# Drosophila melanogaster Dmel\CG8531 – LD27406p [Q7K0W1]

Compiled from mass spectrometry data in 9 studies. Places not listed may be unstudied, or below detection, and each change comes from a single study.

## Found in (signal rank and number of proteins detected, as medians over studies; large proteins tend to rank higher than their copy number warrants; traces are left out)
prepupa  rank 1400 of 6900 (1 study)
testis  rank 1400 of 5700 (1 study)
larva  rank 1900 of 5100 (2 studies, 790 to 2900)
flight muscle  rank 1200 of 2200 (1 study)
head  rank 2500 of 5800 (2 studies, 2300 to 2700)
midgut  rank 1600 of 2400 (1 study)

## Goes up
dissected guts of adult female Drosophila melanogaster; P. entomophila infection (16 h) vs uninfected: 1.6x (n=5)

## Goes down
indirect flight muscles of adult Drosophila melanogaster; salm knockdown vs wild type: 1.4x (n=2)

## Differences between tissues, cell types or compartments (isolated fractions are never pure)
Drosophila melanogaster; jump muscle vs flight muscle: 3.2x lower (n=2)